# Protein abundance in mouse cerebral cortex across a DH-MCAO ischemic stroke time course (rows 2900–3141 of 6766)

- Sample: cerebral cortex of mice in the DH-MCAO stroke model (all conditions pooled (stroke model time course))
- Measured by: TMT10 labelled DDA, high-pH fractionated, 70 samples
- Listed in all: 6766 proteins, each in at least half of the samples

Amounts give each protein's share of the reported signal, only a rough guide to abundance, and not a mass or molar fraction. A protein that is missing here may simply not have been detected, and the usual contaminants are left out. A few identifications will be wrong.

| Rank | Gene | Description | Share (ppm) |
| --- | --- | --- | --- |
| 2900 | Hscb | Iron-sulfur cluster co-chaperone protein HscB | 51 |
| 2901 | Lsm12 | Protein LSM12 | 51 |
| 2902 | S100a6 | Protein S100-A6 | 51 |
| 2903 | Sf3a2 | Splicing factor 3A subunit 2 | 51 |
| 2904 | Ap3b1 | AP-3 complex subunit beta-1 | 51 |
| 2905 | Ccdc88a | Girdin | 51 |
| 2906 | Ccdc9 | Coiled-coil domain-containing protein 9 | 51 |
| 2907 | Rnps1 | RNA-binding protein with serine-rich domain 1 | 51 |
| 2908 | Penk | Proenkephalin-A | 51 |
| 2909 | Arl1 | ADP-ribosylation factor-like protein 1 | 51 |
| 2910 | Cds2 | Phosphatidate cytidylyltransferase 2 | 51 |
| 2911 | Armc10 | Armadillo repeat-containing protein 10 | 51 |
| 2912 | Afg2a | ATPase family gene 2 protein homolog A | 51 |
| 2913 | Phactr3 | Phosphatase and actin regulator 3 | 50 |
| 2914 | Tbc1d17 | TBC1 domain family member 17 | 50 |
| 2915 | Triap1 | TP53-regulated inhibitor of apoptosis 1 | 50 |
| 2916 | Mars2 | Methionine--tRNA ligase, mitochondrial | 50 |
| 2917 | Bcs1l | Mitochondrial chaperone BCS1 | 50 |
| 2918 | Zbtb8os | Protein archease | 50 |
| 2919 | Nrbp2 | Nuclear receptor-binding protein 2 | 50 |
| 2920 | Yjefn3 | YjeF N-terminal domain-containing protein 3 | 50 |
| 2921 | Nck2 | Cytoplasmic protein NCK2 | 50 |
| 2922 | Otud6b | Deubiquitinase OTUD6B | 50 |
| 2923 | Ehbp1 | EH domain-binding protein 1 | 50 |
| 2924 | Btf3l4 | Transcription factor BTF3 homolog 4 | 50 |
| 2925 | Ubr1 | E3 ubiquitin-protein ligase UBR1 | 50 |
| 2926 | Fam131b | Protein FAM131B | 50 |
| 2927 | Lman1 | Protein ERGIC-53 | 50 |
| 2928 | Adam11 | Disintegrin and metalloproteinase domain-containing protein 11 | 50 |
| 2929 | Kpna4 | Importin subunit alpha-3 | 50 |
| 2930 | Dnmt1 | DNA (cytosine-5)-methyltransferase 1 | 50 |
| 2931 | Hbs1l | HBS1-like protein | 50 |
| 2932 | Rbfox3 | RNA binding protein fox-1 homolog 3 | 50 |
| 2933 | Ndrg1 | Protein NDRG1 | 50 |
| 2934 | Ncbp1 | Nuclear cap-binding protein subunit 1 | 50 |
| 2935 | Stau1 | Double-stranded RNA-binding protein Staufen homolog 1 | 49 |
| 2936 | Eif3m | Eukaryotic translation initiation factor 3 subunit M | 49 |
| 2937 | Usp39 | Ubiquitin carboxyl-terminal hydrolase 39 | 49 |
| 2938 | Ptp4a2 | Protein tyrosine phosphatase type IVA 2 | 49 |
| 2939 | Bcl2l13 | Bcl-2-like protein 13 | 49 |
| 2940 | Stxbp6 | Syntaxin-binding protein 6 | 49 |
| 2941 | Spryd4 | SPRY domain-containing protein 4 | 49 |
| 2942 | Olfm2 | Noelin-2 | 49 |
| 2943 | Tmed9 | Transmembrane emp24 domain-containing protein 9 | 49 |
| 2944 | Fmnl2 | Formin-like protein 2 | 49 |
| 2945 | Rbm8a | RNA-binding protein 8A | 49 |
| 2946 | Ndufb6 | NADH dehydrogenase [ubiquinone] 1 beta subcomplex subunit 6 | 49 |
| 2947 | Rbbp5 | Retinoblastoma-binding protein 5 | 49 |
| 2948 | Uros | Uroporphyrinogen-III synthase | 49 |
| 2949 | Supt6h | Transcription elongation factor SPT6 | 49 |
| 2950 | Rnf7 | RING-box protein 2 | 49 |
| 2951 | Prp4k | Serine/threonine-protein kinase PRP4 homolog | 49 |
| 2952 | Ptpn5 | Tyrosine-protein phosphatase non-receptor type 5 | 49 |
| 2953 | Acsl3 | Fatty acid CoA ligase Acsl3 | 49 |
| 2954 | Trappc1 | Trafficking protein particle complex subunit 1 | 49 |
| 2955 | Rpap3 | RNA polymerase II-associated protein 3 | 49 |
| 2956 | Gdpd1 | Lysophospholipase D GDPD1 | 49 |
| 2957 | Mtfr1l | Mitochondrial fission regulator 1-like | 49 |
| 2958 | Arg1 | Arginase-1 | 49 |
| 2959 | Hmgn2 | Non-histone chromosomal protein HMG-17 | 48 |
| 2960 | Crtc1 | CREB-regulated transcription coactivator 1 | 48 |
| 2961 | Sh2b1 | SH2B adapter protein 1 | 48 |
| 2962 | Ubxn2b | UBX domain-containing protein 2B | 48 |
| 2963 | Dag1 | Dystroglycan 1 | 48 |
| 2964 | Hcn2 | Potassium/sodium hyperpolarization-activated cyclic nucleotide-gated channel 2 | 48 |
| 2965 | Ddhd2 | Triacylglycerol hydrolase DDHD2 | 48 |
| 2966 | Lmtk2 | Serine/threonine-protein kinase LMTK2 | 48 |
| 2967 | Hip1 | Huntingtin-interacting protein 1 | 48 |
| 2968 | Rab39b | Ras-related protein Rab-39B | 48 |
| 2969 | Lamp2 | Lysosome-associated membrane glycoprotein 2 | 48 |
| 2970 | Trappc2l | Trafficking protein particle complex subunit 2-like protein | 48 |
| 2971 | Ctsc | Dipeptidyl peptidase 1 | 48 |
| 2972 | Fam114a2 | Protein FAM114A2 | 48 |
| 2973 | Tmx3 | Protein disulfide-isomerase TMX3 | 48 |
| 2974 | Sephs2 | Selenide, water dikinase 2 | 48 |
| 2975 | Itm2b | Integral membrane protein 2B | 48 |
| 2976 | Mrrf | Ribosome-recycling factor, mitochondrial | 48 |
| 2977 | Gabarapl1 | Gamma-aminobutyric acid receptor-associated protein-like 1 | 48 |
| 2978 | Snap29 | Synaptosomal-associated protein 29 | 48 |
| 2979 | Cdipt | CDP-diacylglycerol--inositol 3-phosphatidyltransferase | 48 |
| 2980 | Sf3b4 | Splicing factor 3B subunit 4 | 48 |
| 2981 | Bcl7a | B-cell CLL/lymphoma 7 protein family member A | 48 |
| 2982 | Arl6 | ADP-ribosylation factor-like protein 6 | 48 |
| 2983 | Scn8a | Sodium channel protein type 8 subunit alpha | 48 |
| 2984 | Rbbp4 | Histone-binding protein RBBP4 | 48 |
| 2985 | Pam16 | Mitochondrial import inner membrane translocase subunit TIM16 | 48 |
| 2986 | Foxk1 | Forkhead box protein K1 | 48 |
| 2987 | Bcr | Breakpoint cluster region protein | 48 |
| 2988 | Stk38l | Serine/threonine-protein kinase 38-like | 47 |
| 2989 | Minpp1 | Multiple inositol polyphosphate phosphatase 1 | 47 |
| 2990 | Mrpl53 | Large ribosomal subunit protein mL53 | 47 |
| 2991 | Swap70 | Switch-associated protein 70 | 47 |
| 2992 | Atcay | Caytaxin | 47 |
| 2993 | Ttyh1 | Protein tweety homolog 1 | 47 |
| 2994 | Ube2f | NEDD8-conjugating enzyme UBE2F | 47 |
| 2995 | Ctps2 | CTP synthase 2 | 47 |
| 2996 | Rap1a | Ras-related protein Rap-1A | 47 |
| 2997 | Smarcd1 | SWI/SNF-related matrix-associated actin-dependent regulator of chromatin subfamily D member 1 | 47 |
| 2998 | Clns1a | Methylosome subunit pICln | 47 |
| 2999 | Babam1 | BRISC and BRCA1-A complex member 1 | 47 |
| 3000 | Lin7c | Protein lin-7 homolog C | 47 |
| 3001 | Snrpf | Small nuclear ribonucleoprotein F | 47 |
| 3002 | Znf326 | DBIRD complex subunit ZNF326 | 47 |
| 3003 | Csnk1d | Casein kinase I isoform delta | 47 |
| 3004 | Psmg1 | Proteasome assembly chaperone 1 | 47 |
| 3005 | Maged1 | Melanoma-associated antigen D1 | 47 |
| 3006 | Dmwd | Dystrophia myotonica WD repeat-containing protein | 47 |
| 3007 | Dap3 | Small ribosomal subunit protein mS29 | 47 |
| 3008 | Cc2d1a | Coiled-coil and C2 domain-containing protein 1A | 47 |
| 3009 | Hdhd3 | Haloacid dehalogenase-like hydrolase domain-containing protein 3 | 47 |
| 3010 | Abhd4 | (Lyso)-N-acylphosphatidylethanolamine lipase | 47 |
| 3011 | Vti1b | Vesicle transport through interaction with t-SNAREs homolog 1B | 47 |
| 3012 | Xpnpep3 | Xaa-Pro aminopeptidase 3 | 47 |
| 3013 | Ube2b | Ubiquitin-conjugating enzyme E2 B | 47 |
| 3014 | Serpinf1 | Pigment epithelium-derived factor | 47 |
| 3015 | Ap1s1 | AP-1 complex subunit sigma-1A | 47 |
| 3016 | Ctsh | Pro-cathepsin H | 47 |
| 3017 | Ccdc124 | Coiled-coil domain-containing protein 124 | 47 |
| 3018 | Arf4 | ADP-ribosylation factor 4 | 47 |
| 3019 | Naaa | N-acylethanolamine-hydrolyzing acid amidase | 47 |
| 3020 | Washc4 | WASH complex subunit 4 | 46 |
| 3021 | Pde6d | Retinal rod rhodopsin-sensitive cGMP 3',5'-cyclic phosphodiesterase subunit delta | 46 |
| 3022 | Lrrfip1 | Leucine-rich repeat flightless-interacting protein 1 | 46 |
| 3023 | Sap18 | Histone deacetylase complex subunit SAP18 | 46 |
| 3024 | Itgb1 | Integrin beta-1 | 46 |
| 3025 | Gpsm1 | G-protein-signaling modulator 1 | 46 |
| 3026 | Cd2ap | CD2-associated protein | 46 |
| 3027 | Chp1 | Calcineurin B homologous protein 1 | 46 |
| 3028 | Birc6 | Dual E2 ubiquitin-conjugating enzyme/E3 ubiquitin-protein ligase BIRC6 | 46 |
| 3029 | Gde1 | Glycerophosphodiester phosphodiesterase 1 | 46 |
| 3030 | Clpx | ATP-dependent clpX-like chaperone, mitochondrial | 46 |
| 3031 | Emc2 | ER membrane protein complex subunit 2 | 46 |
| 3032 | Mrpl37 | Large ribosomal subunit protein mL37 | 46 |
| 3033 | Sdhaf4 | Succinate dehydrogenase assembly factor 4, mitochondrial | 46 |
| 3034 | Mark3 | MAP/microtubule affinity-regulating kinase 3 | 46 |
| 3035 | Pde10a | cAMP and cAMP-inhibited cGMP 3',5'-cyclic phosphodiesterase 10A | 46 |
| 3036 | Snx30 | Sorting nexin-30 | 46 |
| 3037 | Cdkl5 | Cyclin-dependent kinase-like 5 | 46 |
| 3038 | Cirbp | Cold-inducible RNA-binding protein | 46 |
| 3039 | Larp4b | La-related protein 4B | 46 |
| 3040 | Tmx2 | Thioredoxin-related transmembrane protein 2 | 46 |
| 3041 | Pcbp3 | Poly(rC)-binding protein 3 | 46 |
| 3042 | Fyn | Tyrosine-protein kinase Fyn | 46 |
| 3043 | Tmem30a | Cell cycle control protein 50A | 46 |
| 3044 | Rab23 | Ras-related protein Rab-23 | 46 |
| 3045 | Aqp4 | Aquaporin-4 | 46 |
| 3046 | Avl9 | Late secretory pathway protein AVL9 homolog | 46 |
| 3047 | Mylk | Myosin light chain kinase, smooth muscle | 46 |
| 3048 | Dnajc10 | DnaJ homolog subfamily C member 10 | 46 |
| 3049 | Pdxdc1 | Pyridoxal-dependent decarboxylase domain-containing protein 1 | 46 |
| 3050 | Inpp5j | Phosphatidylinositol 4,5-bisphosphate 5-phosphatase A | 46 |
| 3051 | Cpsf1 | Cleavage and polyadenylation specificity factor subunit 1 | 46 |
| 3052 | Rtn4ip1 | NAD(P)H oxidoreductase RTN4IP1, mitochondrial | 46 |
| 3053 | Bag1 | BAG family molecular chaperone regulator 1 | 46 |
| 3054 | Cdc37l1 | Hsp90 co-chaperone Cdc37-like 1 | 46 |
| 3055 | Mvd | Diphosphomevalonate decarboxylase | 46 |
| 3056 | Etnppl | Ethanolamine-phosphate phospho-lyase | 45 |
| 3057 | Ncbp2 | Nuclear cap-binding protein subunit 2 | 45 |
| 3058 | Cyth1 | Cytohesin-1 | 45 |
| 3059 | Lamtor2 | Ragulator complex protein LAMTOR2 | 45 |
| 3060 | Naprt | Nicotinate phosphoribosyltransferase | 45 |
| 3061 | Etnk1 | Ethanolamine kinase 1 | 45 |
| 3062 | Emd | Emerin | 45 |
| 3063 | Endog | Endonuclease G, mitochondrial | 45 |
| 3064 | Cdk17 | Cyclin-dependent kinase 17 | 45 |
| 3065 | Gfod1 | Glucose-fructose oxidoreductase domain-containing protein 1 | 45 |
| 3066 | Srp9 | Signal recognition particle 9 kDa protein | 45 |
| 3067 | Ighg1 | Ig gamma-1 chain C region secreted form | 45 |
| 3068 | Snu13 | NHP2-like protein 1 | 45 |
| 3069 | Adi1 | Acireductone dioxygenase | 45 |
| 3070 | Dr1 | Protein Dr1 | 45 |
| 3071 | Csnk1g3 | Casein kinase I isoform gamma-3 | 45 |
| 3072 | Cth | Cystathionine gamma-lyase | 45 |
| 3073 | Fntb | Protein farnesyltransferase subunit beta | 45 |
| 3074 | Sumo1 | Small ubiquitin-related modifier 1 | 45 |
| 3075 | C8a | Complement component C8 alpha chain | 45 |
| 3076 | Maea | E3 ubiquitin-protein transferase MAEA | 45 |
| 3077 | Srsf10 | Serine/arginine-rich splicing factor 10 | 45 |
| 3078 | Grcc10 | Protein C10 | 45 |
| 3079 | Chil3 | Chitinase-like protein 3 | 45 |
| 3080 | Nanp | N-acylneuraminate-9-phosphatase | 45 |
| 3081 | Tenm4 | Teneurin-4 | 45 |
| 3082 | Tomm40 | Mitochondrial import receptor subunit TOM40 homolog | 45 |
| 3083 | Pik3r4 | Phosphoinositide 3-kinase regulatory subunit 4 | 45 |
| 3084 | Brd4 | Bromodomain-containing protein 4 | 45 |
| 3085 | Gm2a | Ganglioside GM2 activator | 45 |
| 3086 | Dhodh | Dihydroorotate dehydrogenase (quinone), mitochondrial | 45 |
| 3087 | Papss2 | Bifunctional 3'-phosphoadenosine 5'-phosphosulfate synthase 2 | 45 |
| 3088 | Rnf114 | E3 ubiquitin-protein ligase RNF114 | 45 |
| 3089 | Gid8 | Glucose-induced degradation protein 8 homolog | 45 |
| 3090 | Ica1 | Islet cell autoantigen 1 | 45 |
| 3091 | Lum | Lumican | 45 |
| 3092 | Araf | Serine/threonine-protein kinase A-Raf | 45 |
| 3093 | Xpot | Exportin-T | 45 |
| 3094 | Mtres1 | Mitochondrial transcription rescue factor 1 | 45 |
| 3095 | Marcksl1 | MARCKS-related protein | 45 |
| 3096 | Dab2ip | Disabled homolog 2-interacting protein | 45 |
| 3097 | Ralgapa1 | Ral GTPase-activating protein subunit alpha-1 | 44 |
| 3098 | Mtr | Methionine synthase | 44 |
| 3099 | Ctbs | Di-N-acetylchitobiase | 44 |
| 3100 | Chkb | Choline/ethanolamine kinase | 44 |
| 3101 | Ppp1r11 | E3 ubiquitin-protein ligase PPP1R11 | 44 |
| 3102 | Ccz1 | Vacuolar fusion protein CCZ1 homolog | 44 |
| 3103 | Mcrip1 | Mapk-regulated corepressor-interacting protein 1 | 44 |
| 3104 | Lmtk3 | Serine/threonine-protein kinase LMTK3 | 44 |
| 3105 | Pycard | Apoptosis-associated speck-like protein containing a CARD | 44 |
| 3106 | Naa35 | N-alpha-acetyltransferase 35, NatC auxiliary subunit | 44 |
| 3107 | Faim | Fas apoptotic inhibitory molecule 1 | 44 |
| 3108 | Rps6ka5 | Ribosomal protein S6 kinase alpha-5 | 44 |
| 3109 | Asap2 | Arf-GAP with SH3 domain, ANK repeat and PH domain-containing protein 2 | 44 |
| 3110 | Syngr1 | Synaptogyrin-1 | 44 |
| 3111 | Nacad | NAC-alpha domain-containing protein 1 | 44 |
| 3112 | Elavl4 | ELAV-like protein 4 | 44 |
| 3113 | Serping1 | Plasma protease C1 inhibitor | 44 |
| 3114 | Tspan7 | Tetraspanin-7 | 44 |
| 3115 | Kalrn | Kalirin | 44 |
| 3116 | Tstd3 | Thiosulfate sulfurtransferase/rhodanese-like domain-containing protein 3 | 44 |
| 3117 | Atl2 | Atlastin-2 | 44 |
| 3118 | Sec62 | Translocation protein SEC62 | 44 |
| 3119 | Lsm3 | U6 snRNA-associated Sm-like protein LSm3 | 44 |
| 3120 | Taok2 | Serine/threonine-protein kinase TAO2 | 44 |
| 3121 | Eif2b5 | Translation initiation factor eIF2B subunit epsilon | 44 |
| 3122 | Mrps31 | Small ribosomal subunit protein mS31 | 44 |
| 3123 | Gamt | Guanidinoacetate N-methyltransferase | 44 |
| 3124 | Mrpl1 | Large ribosomal subunit protein uL1m | 44 |
| 3125 | Vasp | Vasodilator-stimulated phosphoprotein | 44 |
| 3126 | Umps | Uridine 5'-monophosphate synthase | 43 |
| 3127 | Hddc2 | 5'-deoxynucleotidase HDDC2 | 43 |
| 3128 | Dynlt3 | Dynein light chain Tctex-type 3 | 43 |
| 3129 | Pdlim4 | PDZ and LIM domain protein 4 | 43 |
| 3130 | Cbl | E3 ubiquitin-protein ligase CBL | 43 |
| 3131 | Tigar | Fructose-2,6-bisphosphatase TIGAR | 43 |
| 3132 | Mrps9 | Small ribosomal subunit protein uS9m | 43 |
| 3133 | Trappc5 | Trafficking protein particle complex subunit 5 | 43 |
| 3134 | Faah | Fatty-acid amide hydrolase 1 | 43 |
| 3135 | Ncoa7 | Nuclear receptor coactivator 7 | 43 |
| 3136 | Myh11 | Myosin-11 | 43 |
| 3137 | Prrc2b | Protein PRRC2B | 43 |
| 3138 | Ralgapb | Ral GTPase-activating protein subunit beta | 43 |
| 3139 | Dglucy | D-glutamate cyclase, mitochondrial | 43 |
| 3140 | Sec23b | Protein transport protein Sec23B | 43 |
| 3141 | Mprip | Myosin phosphatase Rho-interacting protein | 43 |